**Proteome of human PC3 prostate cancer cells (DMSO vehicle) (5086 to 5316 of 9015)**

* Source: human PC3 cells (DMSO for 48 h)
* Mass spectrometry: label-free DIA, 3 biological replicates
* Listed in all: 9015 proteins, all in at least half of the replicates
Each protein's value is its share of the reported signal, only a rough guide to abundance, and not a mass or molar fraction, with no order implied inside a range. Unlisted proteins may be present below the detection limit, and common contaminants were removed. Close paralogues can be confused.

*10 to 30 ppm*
* ADGRF1
* AKAP11
* AMACR
* AMDHD2
* ARHGEF16
* ARL6IP4
* ARSB
* ATP13A2
* ATP8B1
* ATXN7L3B
* BBS2
* BEND3
* BLOC1S4
* BOD1L1
* BRAF
* C7orf25
* CCN2
* CCND1
* CCNDBP1
* CCNH
* CCNL2
* CDCA8
* CDKN2A
* CDKN2AIPNL
* CDKN2C
* CDR2L
* CENPX
* CEP85
* CFAP298
* CHAF1A
* CLDND1
* CLK3
* CLN3
* CNNM3
* CNOT11
* COG6
* COL12A1
* COMMD2
* COX11
* COX15
* CRELD1
* CT45A6/CT45A5/CT45A7/…
* DDHD2
* DENND3
* DGCR8
* DGKA
* DMXL1
* DTNBP1
* DVL1
* EFCAB14
* EHMT1
* EHMT2
* EIF4EBP2
* ERBB2
* ESS2
* ETFDH
* EVPL
* EXPH5
* FAM117B
* FAM171A2
* FAM177A1
* FAM200C
* FANCA
* FBXO42
* FIGNL1
* FUCA1
* FUNDC1
* GAN
* GEMIN8
* GFPT2
* GLMP
* GMIP
* GNA12
* GOLGA5
* GOLM1
* GOSR1
* GTPBP3
* GUF1
* HACD2
* HAUS4
* HAUS5
* HDAC8
* HS1BP3
* ICE1
* IFIT2
* IFRD1
* INPP4A
* INTS12
* IP6K1
* JMJD7
* KCTD15
* KDM5B
* KHDC4
* KIF23
* KLC4
* KLHDC2
* KLHDC3
* LATS1
* LIN54
* LRP8
* LSR
* LYN
* LZTS2
* MAN1A2
* MAPKAP1
* MED8
* MEF2A
* METTL16
* MGMT
* Mgu
* MICAL1
* MIPOL1
* MIS18A
* MLKL
* MMS22L
* MNAT1
* MOCS3
* MPDZ
* MRPL55
* MRPS15
* MSH3
* MYO5C
* N4BP1
* NFKBIA
* NFX1
* NPRL3
* NR2C2AP
* NSD3
* NSMCE3
* NSUN6
* NUS1
* NVL
* OBSL1
* OTUD7B
* P2RX4
* PAN2
* PATZ1
* PCM1
* PDK3
* PHLDB1
* PI3
* PIP4P2
* PKIB
* PLCE1
* PLEKHO2
* POLE4
* POP4
* POP7
* PPP1R21
* PRC1
* QSOX1
* RAB20
* RABAC1
* RAD1
* RAD9A
* RAPGEF6
* RASA3
* RBL1
* RBM42
* RICTOR
* RIGI
* ROBO1
* RRAGD
* RTL8C/RTL8B
* SAMD4B
* SDHC
* SEC11C
* SECISBP2L
* SELENOO
* SENP5
* SERGEF
* SGK3
* SH3BGRL2
* SLC25A29
* SLC30A6
* SLC7A1
* SLC9A8
* SLIT2
* SMARCA2
* SMC1B
* SMC6
* SORT1
* SPAG7
* SPECC1
* SPECC1L
* SPEN
* SPG11
* SPPL2A
* SQLE
* SRGAP2
* STK11IP
* STK3
* STX6
* STX8
* STXBP4
* SVIP
* TACC2
* TAF10
* TAF9B
* TAOK3
* TBC1D25
* TK2
* TMEM161B
* TMEM168
* TMEM223
* TMEM41A
* TMEM41B
* TMEM65
* TOR1B
* TRAFD1
* TRIB1
* TRUB2
* TTC13
* TTC17
* TWNK
* UBAC2
* UBE2B
* UBR3
* USP25
* VEZF1
* VHL
* VMA12
* VPS13D
* VPS36
* WDFY3
* WRAP73
* ZBTB8OS
* ZFP36L2
* ZFP91
* ZFYVE19
* ZNRF2